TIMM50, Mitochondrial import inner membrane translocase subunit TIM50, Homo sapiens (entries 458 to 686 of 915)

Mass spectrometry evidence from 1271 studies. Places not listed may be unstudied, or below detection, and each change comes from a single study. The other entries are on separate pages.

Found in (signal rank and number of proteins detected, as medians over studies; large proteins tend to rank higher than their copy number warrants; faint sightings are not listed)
  temporal lobe [no. 1600 of 3800 (1 study)]
  GP2d cells [no. 2100 of 6200 (1 study)]
  BxPC-3 cells [no. 1500 of 3300 (3 studies, 1300 to 1600)]
  JeKo-1 cells [no. 2000 of 5500 (1 study)]
  craniopharyngioma [no. 1600 of 3600 (1 study)]
  iPSC-derived neural cells [no. 2400 of 8300 (1 study)]
  breast [no. 2200 of 6600 (2 studies, 2100 to 2200)]
  MUTZ-3 cells [no. 1700 of 4200 (1 study)]
  C1R cells [no. 1300 of 2200 (1 study)]
  cortical organoids [no. 1900 of 4900 (4 studies, 1600 to 1900)]
  brain [no. 1900 of 4900 (4 studies, 1200 to 2500)]
  HFF-1 cells [no. 1900 of 5400 (3 studies, 1800 to 2000)]
  kidney endothelial cells [no. 2500 of 8500 (1 study)]
  cardiac endothelial cells [no. 2400 of 8400 (1 study)]
  cervical squamous cell carcinoma cells [no. 2100 of 6300 (1 study)]
  HK-2 cells [no. 1800 of 4600 (2 studies)]
  cancer cell lines [no. 2200 of 6900 (2 studies, 1400 to 3100)]
  HPAF-II cells [no. 1900 of 4900 (1 study)]
  differentiated neurons [no. 1500 of 3200 (1 study)]
  myospheres [no. 1300 of 2500 (1 study)]
  MCF7 and T47D cells [no. 2300 of 7400 (1 study)]
  breast tumor [no. 1800 of 4400 (6 studies, 900 to 2500)]
  LOUCY cells [no. 1600 of 3600 (1 study)]
  Ewing sarcoma cells [no. 2300 of 7300 (1 study)]
  HMy2.C1R cells [no. 2400 of 7700 (1 study)]
  pericytes (Homo sapiens with Human immunodeficiency virus 1 with Severe acute respiratory syndrome coronavirus 2) [no. 2200 of 6500 (1 study)]
  H1792 cells [no. 1500 of 2900 (1 study)]
  Ishikawa cells [no. 2000 of 5400 (2 studies, 1300 to 2700)]
  midbrain organoids [no. 2200 of 6300 (1 study)]
  IMR-32 cells [no. 1500 of 3200 (1 study)]
  bronchial epithelial cells [no. 1700 of 3700 (3 studies, 850 to 2100)]
  aortic endothelial cells [no. 2100 of 6100 (2 studies, 1800 to 2500)]
  PEER cells [no. 1600 of 3400 (1 study)]
  VCaP cells [no. 2200 of 6300 (2 studies, 2000 to 2300)]
  chronic lymphocytic leukemia cells [no. 1700 of 3800 (3 studies, 1500 to 2100)]
  COR-L24 cells [no. 2500 of 8500 (1 study)]
  liver endothelial cells [no. 2500 of 8400 (1 study)]
  C3A cells [no. 1600 of 3400 (1 study)]
  A1847 cells [no. 1800 of 4400 (1 study)]
  DKFZ-BT66 cells [no. 2100 of 5700 (1 study)]
  pericytes (Homo sapiens with Severe acute respiratory syndrome coronavirus 2) [no. 2200 of 6500 (1 study)]
  lymphoblastoid cells [no. 1600 of 3600 (2 studies, 1400 to 1900)]
  HSB-2 cells [no. 1600 of 3300 (1 study)]
  cardiac microtissue [no. 1600 of 3300 (1 study)]
  HaCaT cells [no. 2000 of 5300 (6 studies, 750 to 2700)]
  BT-549 cells [no. 2300 of 7000 (3 studies, 1400 to 3400)]
  MOLT-16 cells [no. 1600 of 3400 (1 study)]
  HCCLM3 cells [no. 2100 of 5800 (1 study)]
  OE33 cells [no. 1900 of 4600 (2 studies, 1700 to 2100)]
  RPMI-8226 cells [no. 2200 of 6200 (2 studies, 2000 to 2400)]
  Hs 766T cells [no. 1500 of 2700 (1 study)]
  exocrine pancreas [no. 2100 of 5800 (2 studies, 2000 to 2300)]
  skin fibroblasts [no. 1800 of 4100 (9 studies, middle half 1600 to 2200)]
  pancreatic tumor [no. 2500 of 8200 (2 studies, 2100 to 3000)]
  kidney tubular epithelial cells [no. 2700 of 9200 (1 study)]
  frontal lobe [no. 1500 of 3000 (1 study)]
  Capan-2 cells [no. 1700 of 3700 (2 studies, 1600 to 1800)]
  high-grade glioma [no. 1900 of 4600 (1 study)]
  astrocytes [no. 2000 of 4800 (2 studies, 1700 to 2200)]
  SK-N-SH cells (Homo sapiens with West Nile virus) [no. 1600 of 3200 (1 study)]
  iPSC-derived neuronal cells [no. 2500 of 7600 (1 study)]
  melanoma tumor [no. 1500 of 2700 (1 study)]
  RPTEC/TERT1 cells [no. 1600 of 3300 (2 studies, 1500 to 1800)]
  cardiac fibroblasts [no. 1800 of 3900 (1 study)]
  ovarian tumor [no. 2400 of 7300 (3 studies, 2100 to 2800)]
  hepatocyte-like cells [no. 1600 of 3300 (1 study)]
  blood outgrowth endothelial cells [no. 2600 of 8300 (1 study)]
  liver spheroids [no. 2200 of 5900 (1 study)]
  iPSC-derived podocytes [no. 1700 of 3400 (1 study)]
  bone marrow mesenchymal stromal cells [no. 2000 of 4800 (2 studies, 1900 to 2100)]
  pancreatic β-like cell spheroids [no. 1400 of 2400 (1 study)]
  hepatocytes [no. 1700 of 3500 (7 studies, 850 to 2100)]
  DKFZ-BT40 cells [no. 2200 of 5600 (1 study)]
  low-grade serous ovarian cancer cells [no. 1700 of 3400 (1 study)]
  neuroblastoma cells [no. 1500 of 2700 (2 studies, 600 to 2400)]
  liver [no. 2000 of 4700 (18 studies, middle half 1700 to 2400)]
  adrenal gland [no. 2300 of 6300 (3 studies, 2000 to 2500)]
  myotubes [no. 1500 of 2500 (3 studies, 1400 to 1700)]
  SK-N-SH cells (Homo sapiens with Japanese encephalitis virus) [no. 1700 of 3200 (1 study)]
  podocytes [no. 1500 of 2700 (2 studies, 1400 to 1600)]
  hematopoietic stem cells [no. 1700 of 3500 (1 study)]
  trophectoderm stem cells [no. 1600 of 3000 (1 study)]
  NCI-H838 cells [no. 1600 of 3100 (1 study)]
  endothelial cells [no. 1900 of 4300 (1 study)]
  HFFF-TERT fibroblasts (Homo sapiens with human cytomegalovirus) [no. 2200 of 5800 (1 study)]
  SUIT-2 cells [no. 1400 of 2300 (2 studies, 1300 to 1500)]
  organotypic epidermis [no. 2400 of 6700 (1 study)]
  HPAC cells [no. 1400 of 2200 (2 studies, 1100 to 1600)]
  cancer-associated fibroblasts [no. 2400 of 6700 (2 studies, 2100 to 2700)]
  anterior lens capsule [no. 2200 of 5500 (1 study)]
  peripheral blood mononuclear cells [no. 2300 of 5900 (5 studies, 1400 to 2700)]
  embryoid bodies [no. 2500 of 7200 (1 study)]
  dentate gyrus [no. 2100 of 4900 (1 study)]
  type 2 skeletal muscle fibers [no. 1300 of 1900 (1 study)]
  synovial fibroblasts [no. 2300 of 6000 (1 study)]
  iPSC-derived macrophages [no. 2200 of 5300 (3 studies, 1900 to 2900)]
  ACHN cells [no. 1700 of 3400 (1 study)]
  SQ20B cells [no. 1700 of 3200 (1 study)]
  lung [no. 2200 of 5300 (6 studies, 1400 to 3000)]
  pancreatic islets [no. 2300 of 5800 (2 studies, 1900 to 2700)]
  RPE1 cells [no. 2000 of 4600 (3 studies, 1700 to 3100)]
  bronchial epithelial cells (Homo sapiens with Severe acute respiratory syndrome-related coronavirus) [no. 2200 of 5400 (1 study)]
  subcutaneous adipose tissue [no. 2100 of 4800 (2 studies, 2000 to 2100)]
  luminal progenitor cells [no. 2300 of 5800 (1 study)]
  bone marrow stromal stem cells [no. 1800 of 3700 (1 study)]
  BeWo b30 cells [no. 1900 of 4000 (1 study)]
  sensorimotor cortex [no. 1700 of 3200 (1 study)]
  RD cells (Homo sapiens with Enterovirus A71) [no. 1500 of 2600 (1 study)]
  MFM223 and MDA-MB-231 cells [no. 2500 of 6900 (1 study)]
  hippocampal graft (Homo sapiens with Mus musculus) [no. 2700 of 7600 (1 study)]
  low-grade serous ovarian carcinoma cell lines [no. 2300 of 5500 (1 study)]
  bronchial epithelial cells (Homo sapiens with Severe acute respiratory syndrome coronavirus 2) [no. 2200 of 5400 (1 study)]
  head and neck squamous cell carcinoma tumor [no. 2900 of 9200 (1 study)]
  iPSC-derived cortical neurons [no. 2300 of 5500 (2 studies, 2000 to 2500)]
  low-density neutrophils [no. 1800 of 3200 (1 study)]
  middle temporal gyrus [no. 1800 of 3200 (1 study)]
  D283 Med cells [no. 3000 of 9600 (1 study)]
  esophageal epithelium [no. 1600 of 2500 (1 study)]
  SU-DIPGXIII cells [no. 1600 of 2600 (1 study)]
  KGN cells [no. 2000 of 4100 (3 studies, 1500 to 2500)]
  SW48 cells [no. 1800 of 3400 (1 study)]
  hESC-derived organoids [no. 2600 of 7200 (1 study)]
  SNU-423 cells [no. 2500 of 6600 (1 study)]
  ascending colon [no. 1500 of 2300 (1 study)]
  ARPE-19 cells [no. 2600 of 6600 (2 studies, 2500 to 2600)]
  mitral valve [no. 1700 of 3000 (1 study)]
  iPSC-derived astrocytes (Homo sapiens with JC polyomavirus) [no. 2700 of 7600 (1 study)]
  skeletal muscle myotubes [no. 1900 of 3400 (2 studies, 1600 to 2100)]
  colon [no. 2100 of 4600 (4 studies, 1900 to 3000)]
  thyroid gland [no. 2000 of 4100 (2 studies, 1700 to 2400)]
  intracellular in epithelial cells (Pseudomonas aeruginosa with Homo sapiens) [no. 2100 of 4200 (1 study)]
  SEM cells [no. 2900 of 8100 (1 study)]
  tumor [no. 2500 of 6200 (1 study)]
  hTERT RPE-1 cells [no. 2800 of 7800 (2 studies, 2300 to 3300)]
  CD3+ T cells [no. 1800 of 3100 (1 study)]
  regulatory T cells [no. 1800 of 3100 (1 study)]
  SK-BR-3 cells [no. 2400 of 5600 (3 studies, 840 to 3200)]
  olfactory bulb [no. 1700 of 2700 (1 study)]
  NCI-H1568 cells [no. 2700 of 7200 (1 study)]
  hepatic progenitor cells [no. 1900 of 3400 (1 study)]
  conventional CD4+ T cells [no. 1800 of 3000 (1 study)]
  pancreatic ductal adenocarcinoma xenograft (Homo sapiens with Mus musculus) [no. 1700 of 2800 (1 study)]
  H1975 cells [no. 1800 of 3000 (1 study)]
  oral squamous cell carcinoma [no. 2200 of 4600 (1 study)]
  HMEC-1 cells [no. 1900 of 3300 (1 study)]
  naive T cells [no. 2400 of 5400 (1 study)]
  HBEC3-KT cells [no. 2200 of 4600 (1 study)]
  BJ-5ta cells [no. 2600 of 6400 (1 study)]
  white matter [no. 2700 of 6900 (1 study)]
  urothelial cells [no. 2800 of 7500 (1 study)]
  paraganglioma [no. 1900 of 3500 (1 study)]
  foreskin fibroblasts [no. 2300 of 5100 (2 studies, 1800 to 2900)]
  HCC1937 cells [no. 2100 of 4100 (1 study)]
  pluripotent stem cell-derived neurons [no. 2100 of 4100 (1 study)]
  bone marrow mesenchymal stem cells [no. 2400 of 5500 (2 studies, 1900 to 3000)]
  skin mast cells [no. 1800 of 2900 (1 study)]
  monocytes [no. 1800 of 2800 (3 studies, 1200 to 2400)]
  tonsil [no. 2300 of 5000 (1 study)]
  Tig120 fibroblasts [no. 2000 of 3500 (1 study)]
  LM2 cells [no. 2900 of 7400 (1 study)]
  hippocampus [no. 2300 of 4800 (3 studies, 1400 to 2400)]
  urothelial cells (Homo sapiens with BK polyomavirus) [no. 2900 of 7500 (1 study)]
  lymphoma cell lines [no. 3200 of 9100 (1 study)]
  osteosarcoma cells [no. 2800 of 7100 (1 study)]
  hCMEC/D3 cells [no. 2500 of 5500 (2 studies, 1600 to 3400)]
  epithelial cells [no. 1800 of 2900 (1 study)]
  mesenchymal stem cells [no. 2300 of 4800 (4 studies, 810 to 3000)]
  pancreatic tumor epithelium [no. 1900 of 3200 (1 study)]
  CD8+ T cell clones [no. 1800 of 2800 (1 study)]
  adrenal medulla [no. 1700 of 2400 (1 study)]
  esophagus [no. 2000 of 3400 (3 studies, 1200 to 2400)]
  medulloblastoma [no. 3000 of 7700 (2 studies, 1900 to 4000)]
  adipose tissue mast cells [no. 1800 of 3000 (1 study)]
  CD4+CCR6+ T cells [no. 2400 of 5000 (1 study)]
  colon organoids [no. 2500 of 5400 (2 studies, 1500 to 3500)]
  EBC-1 cells [no. 2900 of 7100 (1 study)]
  cytotrophoblast progenitor cells [no. 1800 of 2900 (1 study)]
  mature monocyte-derived dendritic cells [no. 2100 of 3800 (1 study)]
  RC-K8 cells [no. 3000 of 7800 (1 study)]
  alveolar type 2 epithelial cells [no. 1800 of 2600 (1 study)]
  synovial membrane [no. 2900 of 7000 (1 study)]
  glioblastoma tumor [no. 1900 of 3100 (1 study)]
  monocyte-derived mature dendritic cells [no. 2200 of 3900 (1 study)]
  nasal mucosa [no. 2200 of 4000 (1 study)]
  testis [no. 2600 of 5700 (1 study)]
  monocyte-derived mature dendritic cells (Homo sapiens with Human alphaherpesvirus 2) [no. 2200 of 3900 (1 study)]
  activated CD4+ T cells [no. 2100 of 3400 (1 study)]
  cerebellum [no. 2100 of 3700 (5 studies, 990 to 2500)]
  melanoma [no. 3000 of 7300 (3 studies, 2600 to 3000)]
  KCNR cells [no. 3300 of 8700 (1 study)]
  OCI cells [no. 1900 of 2900 (1 study)]
  brainstem organoids [no. 2000 of 3000 (1 study)]
  coronary artery smooth muscle cells [no. 2100 of 3600 (2 studies, 2000 to 2300)]
  memory T cells [no. 2700 of 5500 (1 study)]
  SK-N-BE(2) cells (Homo sapiens with Human alphaherpesvirus 3) [no. 2700 of 5600 (1 study)]
  internal thoracic artery endothelial cells [no. 2000 of 3000 (1 study)]
  WPMY-1 cells [no. 2000 of 3100 (1 study)]
  BT40 cells [no. 2400 of 4600 (1 study)]
  hepatocyte spheroids [no. 2000 of 3200 (3 studies, 880 to 2100)]
  Mast97 cells [no. 3400 of 8700 (1 study)]
  stem cell-derived cardiomyocyte aggregates [no. 2300 of 4000 (1 study)]
  fibroblasts [no. 2700 of 5700 (6 studies, 1000 to 3700)]
  fibroblasts (Homo sapiens with Human betaherpesvirus 5) [no. 3000 of 6900 (1 study)]
  SK-N-SH cells (Homo sapiens with Severe acute respiratory syndrome coronavirus 2) [no. 2500 of 4600 (1 study)]
  HFFF-TERT fibroblasts (Homo sapiens with Vaccinia virus) [no. 3000 of 6900 (2 studies, 2500 to 3600)]
  sonicate fluid [no. 1900 of 2700 (1 study)]
  lung tumor [no. 2500 of 4700 (5 studies, 1300 to 2600)]
  SCaBER cells [no. 2700 of 5400 (1 study)]
  ileum [no. 2200 of 3500 (1 study)]
  renal proximal tubular epithelial cells [no. 3200 of 7500 (1 study)]
  H460 cells [no. 2600 of 4800 (2 studies, 1100 to 4000)]
  monocytes (Homo sapiens with Zika virus) [no. 2000 of 2800 (1 study)]
  kidney tubules [no. 2600 of 5000 (1 study)]
  HFFF-TERT fibroblasts (Homo sapiens with Human betaherpesvirus 5) [no. 3100 of 7000 (2 studies, 2700 to 3500)]
  Burkitt lymphoma tumor [no. 2600 of 4900 (1 study)]
  giant cell tumor of bone cells [no. 3100 of 7000 (1 study)]
  macrophages [no. 2300 of 3900 (1 study)]
  HFFF-TERT fibroblasts [no. 3100 of 6900 (2 studies, 2500 to 3700)]
  ovarian carcinoma [no. 2500 of 4400 (1 study)]
  MAST109 cells [no. 3500 of 8700 (1 study)]
  monocyte-derived mature dendritic cells (Homo sapiens with Human alphaherpesvirus 1) [no. 2400 of 3900 (1 study)]
  MRC-5 cells (Homo sapiens with Simian adenovirus Y25 with Severe acute respiratory syndrome coronavirus 2) [no. 2900 of 5900 (1 study)]
  HK-2 cells (Homo sapiens with Severe acute respiratory syndrome coronavirus 2) [no. 2500 of 4300 (1 study)]
  skin-derived mast cells [no. 2400 of 4100 (1 study)]
  MRC-5 cells [no. 2600 of 4700 (2 studies, 2300 to 2900)]
  intestinal epithelial cell monolayers [no. 2800 of 5500 (1 study)]
  lentoid bodies [no. 3600 of 8700 (1 study)]
  colon submucosa/wall [no. 2100 of 3000 (1 study)]
  induced regulatory T cells [no. 2300 of 3500 (1 study)]